**Lipids of female mouse retina from floxed Abca1/Abcg1 Cre-negative controls, negative ion mode**

Whole retinas were taken from female mice carrying floxed Abca1 and Abcg1 alleles but no Cre recombinase, so both transporters remain intact. ABCA1 and ABCG1 export cholesterol and phospholipids from cells to lipoprotein acceptors. These animals are controls for mice in which the two genes are deleted in rods, cones or myeloid cells. Lipids were profiled by reversed-phase LC-MS in negative ion mode, which favours free fatty acids and acidic phospholipids.

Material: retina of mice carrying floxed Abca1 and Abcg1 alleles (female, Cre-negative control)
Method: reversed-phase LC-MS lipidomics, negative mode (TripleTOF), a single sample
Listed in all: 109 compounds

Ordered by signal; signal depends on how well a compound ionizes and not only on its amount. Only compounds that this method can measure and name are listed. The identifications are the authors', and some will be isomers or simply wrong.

FA 18:0; FA 16:0; Arachidonic acid; PS 40:6; PS 38:4; FA 18:1; PE 44:12; PC 34:1; FA 20:0; PC 36:1; PS 44:12.
PI 38:4; PC 40:6; PC 38:6; PE P-40:4; PE 40:5; PG 36:2; PG 34:1; PE 40:4; FA 22:0; FA 18:2; PE P-38:3.
PE 42:9; PG 36:0; PS 44:11; PC 44:12; PE P-34:1; PE P-34:0; PE 38:3; PC 36:2; PC 32:1; PC 34:2; PC 36:4.
PS 40:4; PI 36:4; CL 74:7; PG 38:4; FA 20:1; PE P-36:2; PS 44:10; PE 36:3; PC 40:5; PC 38:3; PG 40:6.
PE P-34:2; PE 44:10; PG 36:4; PC 36:3; PG 44:12; FA 20:2; PC 30:0; PC 36:0; FA 24:0; PC 38:2; LPE 18:0.
PC 35:1; PC 38:1; PE 38:2; PS 34:1; PE 36:5; PG 38:6; PE P-32:0; PC 31:0; PC 33:1; FA 22:1; PE 42:7.
Cer 18:1;O2/18:0; PC 42:10; PC 33:0; PE 38:1; PG 36:3; PS 42:7; PE 32:0; PC 36:6; PS 40:7; PG 38:5; Cer 18:1;O2/16:0.
PC 39:6; PC 40:4; PG 44:11; PG 32:0; PE 40:9; PC 38:7; PS 42:10; PS 36:4; PC 42:6; PE 36:6; PE 41:6.
PS 38:6; PE P-38:2; PG 40:8; FA 22:2; PE 37:4; PG 40:7; PG 34:2; FA 22:3; PG 42:10; PC 42:8; PS 42:11.
PS 34:2; CL 72:4; PS 42:9; PC 30:1; PE 34:3; CL 72:5; PG 36:5; PE 35:0; PC 28:0; FA 24:2.

Several of the leading phospholipids are rich in docosahexaenoate: PE 44:12 and PS 44:12 likely carry two 22:6 chains and PS 40:6 one, species typical of photoreceptor outer segment membranes. Free palmitic and stearic acids give the strongest signals, which partly reflects how readily free fatty acids ionize in negative mode, and these two are also common background ions. Cholesterol itself is not among the identified lipids.